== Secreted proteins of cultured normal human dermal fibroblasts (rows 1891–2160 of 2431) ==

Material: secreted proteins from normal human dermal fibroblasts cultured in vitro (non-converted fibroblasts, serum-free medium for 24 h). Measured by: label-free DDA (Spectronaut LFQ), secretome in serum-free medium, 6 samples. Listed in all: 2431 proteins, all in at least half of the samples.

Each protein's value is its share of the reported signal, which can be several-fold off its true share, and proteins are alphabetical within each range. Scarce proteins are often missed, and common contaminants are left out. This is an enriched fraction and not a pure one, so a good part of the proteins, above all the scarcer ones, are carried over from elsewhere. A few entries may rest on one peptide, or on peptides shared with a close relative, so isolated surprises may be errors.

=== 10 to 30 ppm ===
Symbol	Name	Known location
ADD3	Gamma-adducin	cytoplasm and cytoskeleton
ADGRL2	Adhesion G protein-coupled receptor L2	
AGL	Glycogen debranching enzyme	cytoplasm
AK6	Adenylate kinase isoenzyme 6	cytoplasm and nucleus
ALPL	Alkaline phosphatase, tissue-nonspecific isozyme	cell membrane and extracellular vesicle membrane
AMPH	Amphiphysin	cytoplasmic vesicle and secretory vesicle
APIP	Methylthioribulose-1-phosphate dehydratase	cytoplasm
APPL1	DCC-interacting protein 13-alpha	early endosome membrane and nucleus
ARIH1	E3 ubiquitin-protein ligase ARIH1	cytoplasm and nucleus
ARL2BP	ADP-ribosylation factor-like protein 2-binding protein	cytoplasm and mitochondrion
ARL8B	ADP-ribosylation factor-like protein 8B	late endosome membrane and lysosome
ARPP19	cAMP-regulated phosphoprotein 19	cytoplasm
ATP2A2	Sarcoplasmic/endoplasmic reticulum calcium ATPase 2	endoplasmic reticulum and sarcoplasmic reticulum membrane
ATRN	Attractin	cell membrane and secreted
B3GLCT	Beta-1,3-glucosyltransferase	endoplasmic reticulum
BDNF	Neurotrophic factor BDNF precursor form	secreted
BID	BH3-interacting domain death agonist	cytoplasm and mitochondrion
BIN1	Myc box-dependent-interacting protein 1	nucleus and cytoplasm
BMPER	BMP-binding endothelial regulator protein	secreted
BSDC1	BSD domain-containing protein 1	
CARM1	Histone-arginine methyltransferase CARM1	nucleus and cytoplasm
CCDC22	Coiled-coil domain-containing protein 22	endosome and cytoplasm
CCN2	CCN family member 2	secreted and extracellular space
CCN5	CCN family member 5	secreted
CD47	Leukocyte surface antigen CD47	cell membrane
CD55	Complement decay-accelerating factor	cell membrane and secreted
CDKN2A	Cyclin-dependent kinase inhibitor 2A	cytoplasm and nucleus
CES1	Liver carboxylesterase 1	endoplasmic reticulum and cytoplasm
CHMP4A	Charged multivesicular body protein 4a	cytoplasmic vesicle membrane and late endosome membrane
CHST11	Carbohydrate sulfotransferase 11	Golgi
CLDN11	Claudin-11	cell junction and tight junction
COL8A1	Collagen alpha-1(VIII) chain	secreted and extracellular space
COMT	Catechol O-methyltransferase	cytoplasm and cell membrane
COPG2	Coatomer subunit gamma-2	cytoplasm and cytosol
CPA4	Carboxypeptidase A4	secreted
CS	Citrate synthase, mitochondrial	mitochondrion
DCBLD1	Discoidin, CUB and LCCL domain-containing protein 1	membrane
DCTN4	Dynactin subunit 4	cytoplasm and cytoskeleton
DENND10	DENN domain-containing protein 10	late endosome
DGCR2	Integral membrane protein DGCR2/IDD	membrane
ECI1	Enoyl-CoA delta isomerase 1, mitochondrial	mitochondrion
EFNB2	Ephrin-B2	cell membrane and cell junction
EHBP1	EH domain-binding protein 1	cytoplasm and membrane
EIF2B2	Translation initiation factor eIF2B subunit beta	cytoplasm and cytosol
EPS8L2	Epidermal growth factor receptor kinase substrate 8-like protein 2	cytoplasm and cell projection
ERAP2	Endoplasmic reticulum aminopeptidase 2	endoplasmic reticulum
ERBIN	Erbin	cell junction and hemidesmosome
ERGIC1	Endoplasmic reticulum-Golgi intermediate compartment protein 1	endoplasmic reticulum and Golgi
ESYT2	Extended synaptotagmin-2	cell membrane and endoplasmic reticulum
EVA1A	Protein eva-1 homolog A	endoplasmic reticulum and lysosome
FAF2	FAS-associated factor 2	cytoplasm and lipid droplet
FAM120A	Constitutive coactivator of PPAR-gamma-like protein 1	cytoplasm and cell membrane
FAS	Tumor necrosis factor receptor superfamily member 6	cell membrane and membrane raft
FGFR1	Fibroblast growth factor receptor 1	cell membrane and nucleus
FIS1	Mitochondrial fission 1 protein	mitochondrion and peroxisome
FMC1/LUC7L2	Protein FMC1 homolog	mitochondrion
FN3KRP	Ketosamine-3-kinase	
FRMD6	FERM domain-containing protein 6	cytoplasm and cell membrane
FYCO1	FYVE and coiled-coil domain-containing protein 1	cytoplasmic vesicle and autophagosome
GASK1B	Golgi-associated kinase 1B	Golgi
GINM1	Glycoprotein integral membrane protein 1	membrane
GLS	Glutaminase kidney isoform, mitochondrial	mitochondrion and cytoplasm
GLUL	Glutamine synthetase	cytoplasm and cytosol
GNAQ	Guanine nucleotide-binding protein G(q) subunit alpha	cell membrane and Golgi
GOLGA4	Golgin subfamily A member 4	cytoplasm and Golgi
GPS1	COP9 signalosome complex subunit 1	cytoplasm and nucleus
HABP4	Intracellular hyaluronan-binding protein 4	nucleus and cytoplasm
HADHB	Trifunctional enzyme subunit beta, mitochondrial	mitochondrion and endoplasmic reticulum
HBS1L	HBS1-like protein	cytoplasm
HDDC2	5'-deoxynucleotidase HDDC2	
HIBCH	3-hydroxyisobutyryl-CoA hydrolase, mitochondrial	mitochondrion
HMGCS1	Hydroxymethylglutaryl-CoA synthase, cytoplasmic	cytoplasm
HMGN1	Non-histone chromosomal protein HMG-14	nucleus and cytoplasm
IDH2	Isocitrate dehydrogenase [NADP], mitochondrial	mitochondrion
IFT25	Intraflagellar transport protein 25 homolog	cell projection and cilium
IGF2BP2	Insulin-like growth factor 2 mRNA-binding protein 2	nucleus and cytoplasm
IL13RA2	Interleukin-13 receptor subunit alpha-2	cell membrane
IL1RAP	Interleukin-1 receptor accessory protein	cell membrane and secreted
INPP1	Inositol polyphosphate 1-phosphatase	
ITGA11	Integrin alpha-11	membrane
KIRREL1	Kin of IRRE-like protein 1	cell membrane
LAMTOR4	Ragulator complex protein LAMTOR4	lysosome
LARS1	Leucine--tRNA ligase, cytoplasmic	cytoplasm
LBR	Delta(14)-sterol reductase LBR	nucleus and endoplasmic reticulum
LFNG	Beta-1,3-N-acetylglucosaminyltransferase lunatic fringe	Golgi
LIN7C	Lin-7 homolog C (C. elegans), isoform CRA_b	
LRP11	Low-density lipoprotein receptor-related protein 11	membrane
LSAMP	Limbic system-associated membrane protein	cell membrane
LSM4	U6 snRNA-associated Sm-like protein LSm4	nucleus
LSM6	U6 snRNA-associated Sm-like protein LSm6	cytoplasm and nucleus
MAGED2	Melanoma-associated antigen D2	
MAP2K3	Dual specificity mitogen-activated protein kinase kinase 3	
MCTS1	Malignant T-cell-amplified sequence 1	cytoplasm
MINDY3	Ubiquitin carboxyl-terminal hydrolase MINDY-3	nucleus
MYCBP	c-Myc-binding protein	cytoplasm and nucleus
NECTIN3	Nectin-3	cell membrane and postsynaptic cell membrane
NIT1	Deaminated glutathione amidase	mitochondrion and cytoplasm
NRAS	GTPase NRas	cell membrane and Golgi
NSDHL	Sterol-4-alpha-carboxylate 3-dehydrogenase, decarboxylating	endoplasmic reticulum and lipid droplet
NUDCD1	NudC domain-containing protein 1	cytoplasm and nucleus
NUDT1	Oxidized purine nucleoside triphosphate hydrolase	cytoplasm and cytosol
NUDT16	U8 snoRNA-decapping enzyme	nucleus and nucleoplasm
NUMA1	Nuclear mitotic apparatus protein 1	nucleus and nucleoplasm
PABPN1/BCL2L2	Polyadenylate-binding protein 2	nucleus and cytoplasm
PACS1	Phosphofurin acidic cluster sorting protein 1	Golgi
PAXX	Protein PAXX	nucleus and chromosome
PBXIP1	Pre-B-cell leukemia transcription factor-interacting protein 1	cytoplasm and cytoskeleton
PCYT2	Ethanolamine-phosphate cytidylyltransferase	
PDCD10	Programmed cell death protein 10	cytoplasm and Golgi
PDXK	Pyridoxal kinase	cytoplasm and cytosol
PFAS	Phosphoribosylformylglycinamidine synthase	cytoplasm
PFN2	Profilin-2	cytoplasm and cytoskeleton
PHF5A	PHD finger-like domain-containing protein 5A	nucleus
PIK3IP1	Phosphoinositide-3-kinase-interacting protein 1	cell membrane
PLXNA1	Plexin-A1	cell membrane
PML	Protein PML	nucleus and nucleoplasm
PMM2	Phosphomannomutase 2	cytoplasm
PPFIBP1	Liprin-beta-1	cytoplasm and cell cortex
PPIH	Peptidyl-prolyl cis-trans isomerase H	nucleus and cytoplasm
PPP2R5D	Serine/threonine-protein phosphatase 2A 56 kDa regulatory subunit delta isoform	cytoplasm and nucleus
PPP6R3	Serine/threonine-protein phosphatase 6 regulatory subunit 3	cytoplasm and nucleus
PRRC2C	Protein PRRC2C	cytoplasm and stress granule
PUDP	Pseudouridine-5'-phosphatase	
PURB	Transcriptional regulator protein Pur-beta	nucleus
PWP1	Periodic tryptophan protein 1 homolog	nucleus and nucleolus
QSOX2	Sulfhydryl oxidase 2	membrane and secreted
RAB23	Ras-related protein Rab-23	cell membrane and cytoplasm
RAP2B	Ras-related protein Rap-2b	recycling endosome membrane
RBBP9	Serine hydrolase RBBP9	
RCC1	Regulator of chromosome condensation	nucleus and chromosome
RIDA	2-iminobutanoate/2-iminopropanoate deaminase	cytoplasm and nucleus
RMDN1	Regulator of microtubule dynamics protein 1	cytoplasm and cytoskeleton
RPL10	Large ribosomal subunit protein uL16	cytoplasm
RPL14	Large ribosomal subunit protein eL14	cytoplasm
RPL29	Large ribosomal subunit protein eL29	cytoplasm
RRM2B	Ribonucleoside-diphosphate reductase subunit M2 B	cytoplasm and nucleus
RSPO3	R-spondin-3	secreted
RWDD1	RWD domain-containing protein 1	
SCAMP1	Secretory carrier-associated membrane protein 1	Golgi and recycling endosome membrane
SCAMP3	Secretory carrier-associated membrane protein 3	membrane
SDK2	Protein sidekick-2	cell membrane and synapse
SEC24A	Protein transport protein Sec24A	cytoplasmic vesicle and copii-coated vesicle membrane
SELENOP	Selenoprotein P	secreted
SERINC1	Serine incorporator 1	endoplasmic reticulum
SERPINI1	Neuroserpin	secreted and cytoplasmic vesicle
SETD7	Histone-lysine N-methyltransferase SETD7	nucleus and chromosome
SKIC3	Superkiller complex protein 3	cytoplasm and nucleus
SKIC8	Superkiller complex protein 8	nucleus and cytoplasm
SLC12A4	Solute carrier family 12 member 4	cell membrane
SLC16A1	Monocarboxylate transporter 1	cell membrane and basolateral cell membrane
SLC44A2	Choline transporter-like protein 2	cell membrane and mitochondrion
SNAP29	Synaptosomal-associated protein 29	cytoplasm and Golgi
SNRPA1	U2 small nuclear ribonucleoprotein A'	nucleus
SNRPB2	U2 small nuclear ribonucleoprotein B''	nucleus
SNX8	Sorting nexin-8	early endosome membrane
SPR	Sepiapterin reductase	cytoplasm
SRSF1	Serine/arginine-rich splicing factor 1	cytoplasm and nucleus
SRXN1	Sulfiredoxin-1	cytoplasm
SSR4	Translocon-associated protein subunit delta	endoplasmic reticulum
ST3GAL1	CMP-N-acetylneuraminate-beta-galactosamide-alpha-2,3-sialyltransferase 1	Golgi and secreted
STRN	Striatin	cytoplasm and membrane
SUMF1	Formylglycine-generating enzyme	endoplasmic reticulum
SVIL	Supervillin	cell membrane and cytoplasm
SYNC	Syncoilin	cytoplasm and perinuclear region
TBC1D9B	TBC1 domain family member 9B	membrane
TCEA1	Transcription elongation factor A protein 1	nucleus
THBS4	Thrombospondin-4	endoplasmic reticulum and sarcoplasmic reticulum
TJP1	Tight junction protein 1	cell membrane and cell junction
TMED2	Transmembrane emp24 domain-containing protein 2	cytoplasmic vesicle membrane and cytoplasmic vesicle
TNS3	Tensin-3	cell junction and focal adhesion
TOR1A	Torsin-1A	endoplasmic reticulum and nucleus
TOR1AIP2	Torsin-1A-interacting protein 2	endoplasmic reticulum and nucleus
TPMT	Thiopurine S-methyltransferase	cytoplasm
TRIR	Telomerase RNA component interacting RNase	
TSC22D2	TSC22 domain family protein 2	
TTN	Titin	cytoplasm and nucleus
TXLNA	Alpha-taxilin	
TXNDC9	Thioredoxin domain-containing protein 9	cytoplasm and nucleus
U2AF2	Splicing factor U2AF 65 kDa subunit	nucleus
UACA	Uveal autoantigen with coiled-coil domains and ankyrin repeats	nucleus and cytoplasm
UBE2D1	Ubiquitin-conjugating enzyme E2 D1	cytoplasm
UBE2E1/UBE2E3/UBE2E2	Ubiquitin-conjugating enzyme E2 E1	nucleus
UBE2G1	Ubiquitin-conjugating enzyme E2 G1	
UBFD1	Ubiquitin domain-containing protein UBFD1	
UBR4	E3 ubiquitin-protein ligase UBR4	cytoplasm and cytoskeleton
UCHL5	Ubiquitin carboxyl-terminal hydrolase isozyme L5	cytoplasm and nucleus
USP9X	Ubiquitin carboxyl-terminal hydrolase 9X	cytoplasm and cytosol
VAC14	Protein VAC14 homolog	endosome membrane and microsome membrane
WDFY1	WD repeat and FYVE domain-containing protein 1	early endosome
XPOT	Exportin-T	nucleus and cytoplasm

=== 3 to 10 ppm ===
Gene name	Protein	Known location
AAMP	Angio-associated migratory cell protein	cell membrane and cytoplasm
ACAT1	Acetyl-CoA acetyltransferase, mitochondrial	mitochondrion
ADAM19	Disintegrin and metalloproteinase domain-containing protein 19	membrane
AP1S1	AP-1 complex subunit sigma-1A	Golgi and cytoplasmic vesicle membrane
AXL	Tyrosine-protein kinase receptor UFO	cell membrane
BCL10	B-cell lymphoma/leukemia 10	cytoplasm and perinuclear region
C1orf198	Uncharacterized protein C1orf198	cytoplasm
C1RL	Complement C1r subcomponent-like protein	secreted
CBR3	Carbonyl reductase [NADPH] 3	cytoplasm
CCDC50	Coiled-coil domain-containing protein 50	cytoplasm
CNRIP1	CB1 cannabinoid receptor-interacting protein 1	
COMMD3	COMM domain-containing protein 3	cytoplasm and nucleus
CPED1	Cadherin-like and PC-esterase domain-containing protein 1	
CPSF6	Cleavage and polyadenylation specificity factor subunit 6	nucleus and nucleoplasm
CST6	Cystatin-M	secreted
CYB5B	Cytochrome b5 type B	mitochondrion
DDI2	Protein DDI1 homolog 2	cytoplasm and cytosol
DDX19A/DDX19B	ATP-dependent RNA helicase DDX19A	cytoplasm and nucleus
DNAJC13	DnaJ homolog subfamily C member 13	early endosome and early endosome membrane
ENPP1	Ectonucleotide pyrophosphatase/phosphodiesterase family member 1	cell membrane and basolateral cell membrane
EXOC8	Exocyst complex component 8	cytoplasm and perinuclear region
GALNT6	Polypeptide N-acetylgalactosaminyltransferase 6	Golgi
GCLC	Glutamate--cysteine ligase catalytic subunit	
GCN1	Stalled ribosome sensor GCN1	cytoplasm
GGPS1	Geranylgeranyl pyrophosphate synthase	cytoplasm and perinuclear region
GLT8D1	Glycosyltransferase 8 domain-containing protein 1	membrane
HDGFL2	Hepatoma-derived growth factor-related protein 2	nucleus and cytoplasm
HSPA1L	Heat shock 70 kDa protein 1-like	
IKBKG	NF-kappa-B essential modulator	cytoplasm and nucleus
IL4I1	L-amino-acid oxidase	secreted and lysosome
ILK	Scaffold protein ILK	cell junction and focal adhesion
KIFBP	KIF-binding protein	cytoplasm and cytoskeleton
MCAM	Cell surface glycoprotein MUC18	membrane
MGAT5	Alpha-1,6-mannosylglycoprotein 6-beta-N-acetylglucosaminyltransferase A	Golgi and secreted
MGLL	Monoglyceride lipase	cytoplasm and cytosol
NCS1	Neuronal calcium sensor 1	Golgi and postsynaptic density
NDEL1	Nuclear distribution protein nudE-like 1	cytoplasm and cytoskeleton
NDRG3	Protein NDRG3	
NOTCH2	Neurogenic locus notch homolog protein 2	cell membrane and nucleus
OGN	Mimecan	secreted and extracellular space
OLFM1	Noelin	secreted and synapse
OPA1	Dynamin-like GTPase OPA1, mitochondrial	mitochondrion
P3H4	Endoplasmic reticulum protein SC65	endoplasmic reticulum
PARP4	Protein mono-ADP-ribosyltransferase PARP4	cytoplasm and nucleus
PCDHGB4	Protocadherin gamma-B4	cell membrane
PDCL3	Phosducin-like protein 3	cytoplasm and perinuclear region
POGLUT1	Protein O-glucosyltransferase 1	endoplasmic reticulum
POLR2H	DNA-directed RNA polymerases I, II, and III subunit RPABC3	nucleus and nucleolus
PPP1CC	Serine/threonine-protein phosphatase PP1-gamma catalytic subunit	cytoplasm and nucleus
PPP6C	Serine/threonine-protein phosphatase 6 catalytic subunit	mitochondrion and cytoplasm
PRPSAP2	Phosphoribosyl pyrophosphate synthase-associated protein 2	
PTPRM	Receptor-type tyrosine-protein phosphatase mu	cell membrane
RAB18	Ras-related protein Rab-18	endoplasmic reticulum and Golgi
RAB35	Ras-related protein Rab-35	cell membrane and membrane
RAB8A	Ras-related protein Rab-8A	cell membrane and Golgi
RABEP1	Rab GTPase-binding effector protein 1	cytoplasm and early endosome
RABGGTB	Geranylgeranyl transferase type-2 subunit beta	
RMDN3	Regulator of microtubule dynamics protein 3	mitochondrion and cytoplasm
RNASE4	Ribonuclease 4	secreted
RNF181	E3 ubiquitin-protein ligase RNF181	
RPN2	Dolichyl-diphosphooligosaccharide--protein glycosyltransferase subunit 2	endoplasmic reticulum
RTCA	RNA 3'-terminal phosphate cyclase	nucleus and nucleoplasm
SEC14L2	SEC14-like protein 2	cytoplasm and nucleus
SEPHS1	Selenide, water dikinase 1	cell membrane and nucleus
SERINC5	Serine incorporator 5	cell membrane and cytoplasm
SLC39A10	Zinc transporter ZIP10	cell membrane and apical cell membrane
SMC2	Structural maintenance of chromosomes protein 2	nucleus and cytoplasm
SRSF9	Serine/arginine-rich splicing factor 9	nucleus
SZRD1	SUZ RNA-binding domain-containing	
TBC1D13	TBC1 domain family member 13	membrane and cytoplasm
TBCC	Tubulin-specific chaperone C	cytoplasm
TBL1XR1	TBL1X/Y related 1	
THUMPD1	THUMP domain-containing protein 1	
TRNT1	CCA tRNA nucleotidyltransferase 1, mitochondrial	mitochondrion and cytoplasm
UFL1	E3 UFM1-protein ligase 1	endoplasmic reticulum and cytoplasm
UNC45A	Protein unc-45 homolog A	cytoplasm and perinuclear region
USP7	Ubiquitin carboxyl-terminal hydrolase 7	nucleus and cytoplasm
WASF2	Actin-binding protein WASF2	cytoplasm and cytoskeleton
WASHC4	WASH complex subunit 4	early endosome
ZNRD2	Protein ZNRD2	cytoplasm